## Protein lap4 (scrib), Drosophila melanogaster [Q7KRY7]

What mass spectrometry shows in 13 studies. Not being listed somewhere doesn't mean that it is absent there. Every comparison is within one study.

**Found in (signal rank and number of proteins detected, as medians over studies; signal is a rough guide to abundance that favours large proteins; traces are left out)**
* S2R+ cells: #800 of 4200 (1 study)
* head: #1400 of 5300 (3 studies, 630 to 1800)
* prepupa: #1700 of 6900 (1 study)
* testis: #1800 of 5700 (1 study)
* whole body: #1800 of 4900 (2 studies, 1700 to 1900)
* male accessory gland: #1100 of 1600 (1 study)
* larva: #1900 of 5100 (2 studies, 1800 to 2100)
* midgut: #1400 of 2400 (1 study)
* preblastoderm embryo extract: #1500 of 2500 (1 study)

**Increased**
* P. entomophila infection (16 h) vs uninfected, in dissected guts of adult male Drosophila melanogaster: 1.7x (n=5)

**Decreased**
* salm knockdown vs wild type, in indirect flight muscles of adult Drosophila melanogaster: 3.6x (n=2)

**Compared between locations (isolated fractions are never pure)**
* jump muscle vs flight muscle, in Drosophila melanogaster: 5.9x lower (n=2)